CHLRE_03g144627v5 plant cystathionine gamma-synthase, Chlamydomonas reinhardtii

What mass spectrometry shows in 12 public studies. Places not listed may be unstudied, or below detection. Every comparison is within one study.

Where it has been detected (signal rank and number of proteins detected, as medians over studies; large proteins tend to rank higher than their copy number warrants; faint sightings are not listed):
cultured cells | #460 of 2600 (11 studies, middle half 410 to 730)

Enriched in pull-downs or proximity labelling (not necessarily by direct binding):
uL5c-HA pull-down vs untagged control, both at 25 °C, in anti-HA pull-downs of plastid ribosomes (uL5c-HA) from Chlamydomonas reinhardtii CC-1690 cells vs anti-HA pull-downs from Chlamydomonas reinhardtii CC-1690 cells without HA-tagged protein: 41× (n=3)
uL5c-HA pull-down vs untagged control, both after 15 min at 40 °C, in anti-HA pull-downs of plastid ribosomes (uL5c-HA) from Chlamydomonas reinhardtii CC-1690 cells vs anti-HA pull-downs from Chlamydomonas reinhardtii CC-1690 cells without HA-tagged protein: 19× (n=3)
uL5c-HA pull-down vs untagged control, both after 180 min at 40 °C, in anti-HA pull-downs of plastid ribosomes (uL5c-HA) from Chlamydomonas reinhardtii CC-1690 cells vs anti-HA pull-downs from Chlamydomonas reinhardtii CC-1690 cells without HA-tagged protein: 36× (n=3)